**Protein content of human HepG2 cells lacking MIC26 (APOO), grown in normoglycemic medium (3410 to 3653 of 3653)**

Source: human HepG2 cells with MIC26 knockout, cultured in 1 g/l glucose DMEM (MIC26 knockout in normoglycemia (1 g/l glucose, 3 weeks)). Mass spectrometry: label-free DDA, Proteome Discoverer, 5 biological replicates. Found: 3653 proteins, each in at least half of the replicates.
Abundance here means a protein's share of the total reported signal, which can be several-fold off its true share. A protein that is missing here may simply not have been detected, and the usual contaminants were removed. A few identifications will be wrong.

ASCC2 (Activating signal cointegrator 1 complex subunit 2) [Q9H1I8]: 2.3 ppm; SYNJ2 (Synaptojanin-2) [O15056]: 2.3 ppm; MAN2B1 (Lysosomal alpha-mannosidase) [O00754]: 2.3 ppm; THOC5 (THO complex subunit 5) [Q13769]: 2.3 ppm; DNM3 (Dynamin-3) [Q9UQ16]: 2.3 ppm; COMMD1 (COMM domain-containing protein 1) [Q8N668]: 2.3 ppm; GDAP1 (Ganglioside-induced differentiation-associated protein 1) [Q8TB36]: 2.3 ppm; TAF4 (Transcription initiation factor TFIID subunit 4) [O00268]: 2.2 ppm; CCZ1B (Vacuolar fusion protein CCZ1 homolog B) [P86790]: 2.2 ppm; DNAJC2 (DnaJ homolog subfamily C member 2) [Q99543]: 2.2 ppm; ARHGEF1 (Rho guanine nucleotide exchange factor 1) [Q92888]: 2.2 ppm; PRORP (Mitochondrial ribonuclease P catalytic subunit) [O15091]: 2.2 ppm; GCC2 (GRIP and coiled-coil domain-containing protein 2) [Q8IWJ2]: 2.2 ppm; SULT1A2 (Sulfotransferase 1A2) [P50226]: 2.2 ppm.
NAGLU (Alpha-N-acetylglucosaminidase) [P54802]: 2.2 ppm; NUDT16 (U8 snoRNA-decapping enzyme) [Q96DE0]: 2.2 ppm; SLC4A2 (Anion exchange protein 2) [P04920]: 2.2 ppm; CDK9 (Cyclin-dependent kinase 9) [P50750]: 2.2 ppm; ESRP2 (Epithelial splicing regulatory protein 2) [Q9H6T0]: 2.2 ppm; TXNDC9 (Thioredoxin domain-containing protein 9) [O14530]: 2.2 ppm; NRP1 (Neuropilin-1) [O14786]: 2.2 ppm; LHPP (Phospholysine phosphohistidine inorganic pyrophosphate phosphatase) [Q9H008]: 2.2 ppm; POLR2G (DNA-directed RNA polymerase II subunit RPB7) [P62487]: 2.2 ppm; MYL6B (Myosin light chain 6B) [P14649]: 2.2 ppm; OSTC (Oligosaccharyltransferase complex subunit OSTC) [Q9NRP0]: 2.1 ppm; HTT (Huntingtin) [P42858]: 2.1 ppm; GTF2E2 (Transcription initiation factor IIE subunit beta) [P29084]: 2.1 ppm; PRODH2 (Hydroxyproline dehydrogenase) [Q9UF12]: 2.1 ppm.
BRCC3 (Lys-63-specific deubiquitinase BRCC36) [P46736]: 2.1 ppm; UGT2B7 (UDP-glucuronosyltransferase 2B7) [P16662]: 2.1 ppm; PDSS2 (All trans-polyprenyl-diphosphate synthase PDSS2) [Q86YH6]: 2.1 ppm; EPS8 (Epidermal growth factor receptor kinase substrate 8) [Q12929]: 2.1 ppm; LACTB (Serine beta-lactamase-like protein LACTB, mitochondrial) [P83111]: 2.1 ppm; CPQ (Carboxypeptidase Q) [Q9Y646]: 2.1 ppm; GSTM3 (Glutathione S-transferase Mu 3) [P21266]: 2.1 ppm; PLPP3 (Phospholipid phosphatase 3) [O14495]: 2.1 ppm; SHOC2 (Leucine-rich repeat protein SHOC-2) [Q9UQ13]: 2.1 ppm; EFL1 (Elongation factor-like GTPase 1) [Q7Z2Z2]: 2.1 ppm; ATG9A (Autophagy-related protein 9A) [Q7Z3C6]: 2.1 ppm; TAOK1 (Serine/threonine-protein kinase TAO1) [Q7L7X3]: 2.1 ppm; IFI35 (Interferon-induced 35 kDa protein) [P80217]: 2.1 ppm; RBM7 (RNA-binding protein 7) [Q9Y580]: 2 ppm.
MARVELD2 (MARVEL domain-containing protein 2) [Q8N4S9]: 2 ppm; KDM3B (Lysine-specific demethylase 3B) [Q7LBC6]: 2 ppm; GBA1 (Lysosomal acid glucosylceramidase) [P04062]: 2 ppm; CNOT3 (CCR4-NOT transcription complex subunit 3) [O75175]: 2 ppm; LGMN (Legumain) [Q99538]: 2 ppm; CHADL (Chondroadherin-like protein) [Q6NUI6]: 2 ppm; RAB11FIP1 (Rab11 family-interacting protein 1) [Q6WKZ4]: 2 ppm; DCTN5 (Dynactin subunit 5) [Q9BTE1]: 2 ppm; UBR5 (E3 ubiquitin-protein ligase UBR5) [O95071]: 2 ppm; AGL (Glycogen debranching enzyme) [P35573]: 2 ppm; DAB2 (Disabled homolog 2) [P98082]: 2 ppm; LRRFIP2 (Leucine-rich repeat flightless-interacting protein 2) [Q9Y608]: 2 ppm; GATAD2B (Transcriptional repressor p66-beta) [Q8WXI9]: 2 ppm; DNAJB14 (DnaJ homolog subfamily B member 14) [Q8TBM8]: 2 ppm.
TACC2 (Transforming acidic coiled-coil-containing protein 2) [O95359]: 2 ppm; PUM2 (Pumilio homolog 2) [Q8TB72]: 1.9 ppm; NCAPH (Condensin complex subunit 2) [Q15003]: 1.9 ppm; RNF20 (E3 ubiquitin-protein ligase BRE1A) [Q5VTR2]: 1.9 ppm; ABCC6 (ATP-binding cassette sub-family C member 6) [O95255]: 1.9 ppm; DPH2 (2-(3-amino-3-carboxypropyl)histidine synthase subunit 2) [Q9BQC3]: 1.9 ppm; SPP1 (Osteopontin) [P10451]: 1.9 ppm; VPS53 (Vacuolar protein sorting-associated protein 53 homolog) [Q5VIR6]: 1.9 ppm; ORC3 (Origin recognition complex subunit 3) [Q9UBD5]: 1.9 ppm; PPP4R1 (Serine/threonine-protein phosphatase 4 regulatory subunit 1) [Q8TF05]: 1.9 ppm; NPC1 (NPC intracellular cholesterol transporter 1) [O15118]: 1.9 ppm; COPS9 (COP9 signalosome complex subunit 9) [Q8WXC6]: 1.9 ppm; CDS2 (Phosphatidate cytidylyltransferase 2) [O95674]: 1.9 ppm; IBTK (Inhibitor of Bruton tyrosine kinase) [Q9P2D0]: 1.9 ppm.
RNF13 (E3 ubiquitin-protein ligase RNF13) [O43567]: 1.8 ppm; TMF1 (TATA element modulatory factor) [P82094]: 1.8 ppm; FCGRT (IgG receptor FcRn large subunit p51) [P55899]: 1.8 ppm; HSP90AA2P (Heat shock protein HSP 90-alpha A2) [Q14568]: 1.8 ppm; C5orf22 (UPF0489 protein C5orf22) [Q49AR2]: 1.8 ppm; EXOSC8 (Exosome complex component RRP43) [Q96B26]: 1.8 ppm; TSC2 (Tuberin) [P49815]: 1.8 ppm; POLR3C (DNA-directed RNA polymerase III subunit RPC3) [Q9BUI4]: 1.8 ppm; INTS6 (Integrator complex subunit 6) [Q9UL03]: 1.8 ppm; ACSM2A (Acyl-coenzyme A synthetase ACSM2A, mitochondrial) [Q08AH3]: 1.7 ppm; GTF2H4 (General transcription factor IIH subunit 4) [Q92759]: 1.7 ppm; PPTC7 (Protein phosphatase PTC7 homolog) [Q8NI37]: 1.7 ppm; FHOD1 (FH1/FH2 domain-containing protein 1) [Q9Y613]: 1.7 ppm; OSBPL11 (Oxysterol-binding protein-related protein 11) [Q9BXB4]: 1.7 ppm.
TRIB3 (Tribbles homolog 3) [Q96RU7]: 1.7 ppm; TAB1 (TGF-beta-activated kinase 1 and MAP3K7-binding protein 1) [Q15750]: 1.7 ppm; QTRT2 (Queuine tRNA-ribosyltransferase accessory subunit 2) [Q9H974]: 1.7 ppm; SMARCA2 (SWI/SNF-related matrix-associated actin-dependent regulator of chromatin subfamily A member 2) [P51531]: 1.7 ppm; GCC1 (GRIP and coiled-coil domain-containing protein 1) [Q96CN9]: 1.7 ppm; NIP7 (60S ribosome subunit biogenesis protein NIP7 homolog) [Q9Y221]: 1.7 ppm; VBP1 (Prefoldin subunit 3) [P61758]: 1.7 ppm; ATG16L1 (Autophagy-related protein 16-1) [Q676U5]: 1.7 ppm; LACTB2 (Endoribonuclease LACTB2) [Q53H82]: 1.7 ppm; SOX9 (Transcription factor SOX-9) [P48436]: 1.7 ppm; NOP53 (Ribosome biogenesis protein NOP53) [Q9NZM5]: 1.7 ppm; ATRX (Transcriptional regulator ATRX) [P46100]: 1.6 ppm; HNF1A (Hepatocyte nuclear factor 1-alpha) [P20823]: 1.6 ppm; PPP1R21 (Protein phosphatase 1 regulatory subunit 21) [Q6ZMI0]: 1.6 ppm.
SLC12A5 (Solute carrier family 12 member 5) [Q9H2X9]: 1.6 ppm; CADM4 (Cell adhesion molecule 4) [Q8NFZ8]: 1.6 ppm; CPNE7 (Copine-7) [Q9UBL6]: 1.6 ppm; EIF2B3 (Translation initiation factor eIF2B subunit gamma) [Q9NR50]: 1.6 ppm; XXYLT1 (Xyloside xylosyltransferase 1) [Q8NBI6]: 1.6 ppm; TMUB1 (Transmembrane and ubiquitin-like domain-containing protein 1) [Q9BVT8]: 1.6 ppm; RPA2 (Replication protein A 32 kDa subunit) [P15927]: 1.6 ppm; RNF2 (E3 ubiquitin-protein ligase RING2) [Q99496]: 1.6 ppm; PLCG1 (1-phosphatidylinositol 4,5-bisphosphate phosphodiesterase gamma-1) [P19174]: 1.6 ppm; NDUFAF1 (Complex I intermediate-associated protein 30, mitochondrial) [Q9Y375]: 1.6 ppm; RELCH (RAB11-binding protein RELCH) [Q9P260]: 1.6 ppm; MGRN1 (E3 ubiquitin-protein ligase MGRN1) [O60291]: 1.5 ppm; MTFR1 (Mitochondrial fission regulator 1) [Q15390]: 1.5 ppm; CTDSP1 (Carboxy-terminal domain RNA polymerase II polypeptide A small phosphatase 1) [Q9GZU7]: 1.5 ppm.
VRK1 (Serine/threonine-protein kinase VRK1) [Q99986]: 1.5 ppm; MGST3 (Glutathione S-transferase 3, mitochondrial) [O14880]: 1.5 ppm; BRD2 (Bromodomain-containing protein 2) [P25440]: 1.5 ppm; MTERF3 (Transcription termination factor 3, mitochondrial) [Q96E29]: 1.5 ppm; MANEA (Glycoprotein endo-alpha-1,2-mannosidase) [Q5SRI9]: 1.5 ppm; NCOR1 (Nuclear receptor corepressor 1) [O75376]: 1.5 ppm; RWDD4 (RWD domain-containing protein 4) [Q6NW29]: 1.5 ppm; ENSEMBL:ENSBTAP00000018229 ((Bos taurus) 54 kDa protein): 1.5 ppm; TTI1 (TELO2-interacting protein 1 homolog) [O43156]: 1.4 ppm; FAM98C (Protein FAM98C) [Q17RN3]: 1.4 ppm; ISYNA1 (Inositol-3-phosphate synthase 1) [Q9NPH2]: 1.4 ppm; CUX1 (Protein CASP) [Q13948]: 1.4 ppm; UBQLN2 (Ubiquilin-2) [Q9UHD9]: 1.4 ppm; SVIL (Supervillin) [O95425]: 1.4 ppm.
MRI1 (Methylthioribose-1-phosphate isomerase) [Q9BV20]: 1.4 ppm; LDHD (Probable D-lactate dehydrogenase, mitochondrial) [Q86WU2]: 1.4 ppm; STAT6 (Signal transducer and activator of transcription 6) [P42226]: 1.3 ppm; TARS3 (Threonine--tRNA ligase 2, cytoplasmic) [A2RTX5]: 1.3 ppm; DCBLD1 (Discoidin, CUB and LCCL domain-containing protein 1) [Q8N8Z6]: 1.3 ppm; SAMD1 (Sterile alpha motif domain-containing protein 1) [Q6SPF0]: 1.3 ppm; TGFBR3 (Transforming growth factor beta receptor type 3) [Q03167]: 1.3 ppm; TMEM51 (Transmembrane protein 51) [Q9NW97]: 1.3 ppm; CUL5 (Cullin-5) [Q93034]: 1.3 ppm; FAM118B (Protein FAM118B) [Q9BPY3]: 1.3 ppm; SPAG1 (Sperm-associated antigen 1) [Q07617]: 1.3 ppm; RABEP1 (Rab GTPase-binding effector protein 1) [Q15276]: 1.3 ppm; MTFR1L (Mitochondrial fission regulator 1-like) [Q9H019]: 1.3 ppm; SNX15 (Sorting nexin-15) [Q9NRS6]: 1.2 ppm.
ARHGAP35 (Rho GTPase-activating protein 35) [Q9NRY4]: 1.2 ppm; MED1 (Mediator of RNA polymerase II transcription subunit 1) [Q15648]: 1.2 ppm; EXOC5 (Exocyst complex component 5) [O00471]: 1.2 ppm; CAAP1 (Caspase activity and apoptosis inhibitor 1) [Q9H8G2]: 1.2 ppm; ARID1B (AT-rich interactive domain-containing protein 1B) [Q8NFD5]: 1.2 ppm; ENY2 (Transcription and mRNA export factor ENY2) [Q9NPA8]: 1.2 ppm; KIDINS220 (Kinase D-interacting substrate of 220 kDa) [Q9ULH0]: 1.2 ppm; NBAS (NBAS subunit of NRZ tethering complex) [A2RRP1]: 1.2 ppm; RECQL (ATP-dependent DNA helicase Q1) [P46063]: 1.1 ppm; PIGS (GPI-anchor transamidase component PIGS) [Q96S52]: 1.1 ppm; NEDD4 (E3 ubiquitin-protein ligase NEDD4) [P46934]: 1.1 ppm; TPX2 (Targeting protein for Xklp2) [Q9ULW0]: 1.1 ppm; RFC1 (Replication factor C subunit 1) [P35251]: 1.1 ppm; GNAQ (Guanine nucleotide-binding protein G(q) subunit alpha) [P50148]: 1.1 ppm.
SMAD2 (Mothers against decapentaplegic homolog 2) [Q15796]: 1.1 ppm; LIPC (Hepatic triacylglycerol lipase) [P11150]: 1.1 ppm; RARS2 (Probable arginine--tRNA ligase, mitochondrial) [Q5T160]: 1.1 ppm; INPP1 (Inositol polyphosphate 1-phosphatase) [P49441]: 1.1 ppm; TRIOBP (TRIO and F-actin-binding protein) [Q9H2D6]: 1.1 ppm; INTS9 (Integrator complex subunit 9) [Q9NV88]: 1.1 ppm; ZC3H7B (Zinc finger CCCH domain-containing protein 7B) [Q9UGR2]: 1.1 ppm; TANK (TRAF family member-associated NF-kappa-B activator) [Q92844]: 1.1 ppm; STAG2 (Cohesin subunit SA-2) [Q8N3U4]: 1.1 ppm; INTS4 (Integrator complex subunit 4) [Q96HW7]: 1.1 ppm; FAM20B (Glycosaminoglycan xylosylkinase) [O75063]: 1.1 ppm; GXYLT1 (Glucoside xylosyltransferase 1) [Q4G148]: 1 ppm; TSPYL1 (Testis-specific Y-encoded-like protein 1) [Q9H0U9]: 1 ppm; SPAG7 (Sperm-associated antigen 7) [O75391]: 1 ppm.
PM20D2 (Xaa-Arg dipeptidase) [Q8IYS1]: 1 ppm; NXN (Nucleoredoxin) [Q6DKJ4]: 1 ppm; CBX4 (E3 SUMO-protein ligase CBX4) [O00257]: 1 ppm; RAD23A (UV excision repair protein RAD23 homolog A) [P54725]: 0.99 ppm; ABHD16A (Phosphatidylserine lipase ABHD16A) [O95870]: 0.97 ppm; C11orf68 (UPF0696 protein C11orf68) [Q9H3H3]: 0.96 ppm; POLR2J (DNA-directed RNA polymerase II subunit RPB11-a) [P52435]: 0.94 ppm; PCIF1 (mRNA (2'-O-methyladenosine-N(6)-)-methyltransferase) [Q9H4Z3]: 0.94 ppm; GEMIN7 (Gem-associated protein 7) [Q9H840]: 0.93 ppm; NSMCE4A (Non-structural maintenance of chromosomes element 4 homolog A) [Q9NXX6]: 0.92 ppm; LPCAT1 (Lysophosphatidylcholine acyltransferase 1) [Q8NF37]: 0.92 ppm; RAB4B (Ras-related protein Rab-4B) [P61018]: 0.89 ppm; FADS1 (Acyl-CoA (8-3)-desaturase) [O60427]: 0.87 ppm; POLR2D (DNA-directed RNA polymerase II subunit RPB4) [O15514]: 0.86 ppm.
FOXRED2 (FAD-dependent oxidoreductase domain-containing protein 2) [Q8IWF2]: 0.86 ppm; CENPF (Centromere protein F) [P49454]: 0.85 ppm; TBL1XR1 (F-box-like/WD repeat-containing protein TBL1XR1) [Q9BZK7]: 0.84 ppm; RBM28 (RNA-binding protein 28) [Q9NW13]: 0.84 ppm; ELOVL2 (Very long chain fatty acid elongase 2) [Q9NXB9]: 0.83 ppm; TENT4B (Terminal nucleotidyltransferase 4B) [Q8NDF8]: 0.83 ppm; LONP2 (Lon protease homolog 2, peroxisomal) [Q86WA8]: 0.8 ppm; BPTF (Nucleosome-remodeling factor subunit BPTF) [Q12830]: 0.78 ppm; ELMO2 (Engulfment and cell motility protein 2) [Q96JJ3]: 0.77 ppm; REPS1 (RalBP1-associated Eps domain-containing protein 1) [Q96D71]: 0.76 ppm; H2BC13 (Histone H2B type 1-L) [Q99880]: 0.75 ppm; SDSL (Serine dehydratase-like) [Q96GA7]: 0.73 ppm; PTGR3 (Prostaglandin reductase 3) [Q8N4Q0]: 0.72 ppm; ARL6IP1 (ADP-ribosylation factor-like protein 6-interacting protein 1) [Q15041]: 0.72 ppm.
CP (Ceruloplasmin) [P00450]: 0.72 ppm; DHX36 (ATP-dependent DNA/RNA helicase DHX36) [Q9H2U1]: 0.72 ppm; URI1 (Unconventional prefoldin RPB5 interactor 1) [O94763]: 0.72 ppm; MED19 (Mediator of RNA polymerase II transcription subunit 19) [A0JLT2]: 0.71 ppm; SIRPA (Tyrosine-protein phosphatase non-receptor type substrate 1) [P78324]: 0.7 ppm; MYO15B (Unconventional myosin-XVB) [Q96JP2]: 0.7 ppm; TIGAR (Fructose-2,6-bisphosphatase TIGAR) [Q9NQ88]: 0.69 ppm; AURKA (Aurora kinase A) [O14965]: 0.69 ppm; C1orf50 (Uncharacterized protein C1orf50) [Q9BV19]: 0.68 ppm; GDI1 (Rab GDP dissociation inhibitor alpha) [P31150]: 0.68 ppm; YIF1A (Protein YIF1A) [O95070]: 0.67 ppm; PTGES3 (Prostaglandin E synthase 3) [Q15185]: 0.67 ppm; BAAT (Bile acid-CoA:amino acid N-acyltransferase) [Q14032]: 0.65 ppm; PARVA (Alpha-parvin) [Q9NVD7]: 0.65 ppm.
PDLIM2 (PDZ and LIM domain protein 2) [Q96JY6]: 0.64 ppm; CYP4F3 (Cytochrome P450 4F3) [Q08477]: 0.63 ppm; CHD1L (Chromodomain-helicase-DNA-binding protein 1-like) [Q86WJ1]: 0.61 ppm; MTA3 (Metastasis-associated protein MTA3) [Q9BTC8]: 0.6 ppm; RAB3IP (Rab-3A-interacting protein) [Q96QF0]: 0.59 ppm; ARG1 (Arginase-1) [P05089]: 0.58 ppm; EHMT2 (Histone-lysine N-methyltransferase EHMT2) [Q96KQ7]: 0.58 ppm; TIMMDC1 (Complex I assembly factor TIMMDC1, mitochondrial) [Q9NPL8]: 0.56 ppm; NUP42 (Nucleoporin NUP42) [O15504]: 0.56 ppm; PRKCI (Protein kinase C iota type) [P41743]: 0.56 ppm; DDX24 (ATP-dependent RNA helicase DDX24) [Q9GZR7]: 0.56 ppm; NDUFB2 (NADH dehydrogenase [ubiquinone] 1 beta subcomplex subunit 2, mitochondrial) [O95178]: 0.55 ppm; PI4KA (Phosphatidylinositol 4-kinase alpha) [P42356]: 0.54 ppm; DNAJC17 (DnaJ homolog subfamily C member 17) [Q9NVM6]: 0.53 ppm.
WDR13 (WD repeat-containing protein 13) [Q9H1Z4]: 0.53 ppm; DST (Dystonin) [Q03001]: 0.52 ppm; INTS1 (Integrator complex subunit 1) [Q8N201]: 0.51 ppm; POLD1 (DNA polymerase delta catalytic subunit) [P28340]: 0.49 ppm; BORCS6 (BLOC-1-related complex subunit 6) [Q96GS4]: 0.47 ppm; ATAD2 (ATPase family AAA domain-containing protein 2) [Q6PL18]: 0.47 ppm; ATRN (Attractin) [O75882]: 0.42 ppm; KPNA4 (Importin subunit alpha-3) [O00629]: 0.35 ppm; DOLPP1 (Dolichyldiphosphatase 1) [Q86YN1]: 0.32 ppm; ARHGEF40 (Rho guanine nucleotide exchange factor 40) [Q8TER5]: 0.31 ppm; PELO (Protein pelota homolog) [Q9BRX2]: 0.3 ppm; AGO1 (Protein argonaute-1) [Q9UL18]: 0.29 ppm; PGAM4 (Probable phosphoglycerate mutase 4) [Q8N0Y7]: 0.28 ppm; TLN2 (Talin-2) [Q9Y4G6]: 0.27 ppm.
TMPPE (Transmembrane protein with metallophosphoesterase domain) [Q6ZT21]: 0.26 ppm; MGST1 (Microsomal glutathione S-transferase 1) [P10620]: 0.24 ppm; ZC3H13 (Zinc finger CCCH domain-containing protein 13) [Q5T200]: 0.23 ppm; KIF16B (Kinesin-like protein KIF16B) [Q96L93]: 0.15 ppm; FRMD8 (FERM domain-containing protein 8) [Q9BZ67]: 0.12 ppm; BAG5 (BAG family molecular chaperone regulator 5) [Q9UL15]: 0.11 ppm.